# Uterine fluid metabolites at calving in Holstein cows that later developed metritis versus cows that did not

Uterine fluid was collected by saline lavage within 24 hours of calving, before any clinical disease. Cows were then grouped by whether they developed metritis, a postpartum uterine infection, within the following 10 days. Healthy cows were matched to affected cows by days after calving. Metabolites were measured by untargeted gas chromatography–time-of-flight mass spectrometry.

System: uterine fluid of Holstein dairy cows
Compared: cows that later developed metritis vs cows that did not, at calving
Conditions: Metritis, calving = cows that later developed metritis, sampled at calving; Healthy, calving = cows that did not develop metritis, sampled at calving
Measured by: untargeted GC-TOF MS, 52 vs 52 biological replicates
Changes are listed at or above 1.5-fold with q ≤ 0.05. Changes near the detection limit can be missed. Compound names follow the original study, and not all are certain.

Of 259 compounds compared, 2 were higher and 3 lower in “Metritis, calving” than in “Healthy, calving”.

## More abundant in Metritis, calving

| name | fold change | q |
| --- | --- | --- |
| 2-Deoxypentitol | 1.6× | 0.002 |
| Citramalic acid | 1.6× | 0.04 |

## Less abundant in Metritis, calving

| molecule | fold change | q |
| --- | --- | --- |
| Cholic acid | 2× | 0.02 |
| alpha-Tocopherol | 1.7× | 0.005 |
| 2-Ketoisocaproic acid | 1.6× | 0.03 |

Few metabolites pass the strict test at calving, and the changes are modest (1.6 to 2.0-fold), unlike the large shifts seen once metritis is established. Citramalic acid and 2-deoxypentitol rise, while cholic acid, alpha-tocopherol and 2-ketoisocaproic acid fall.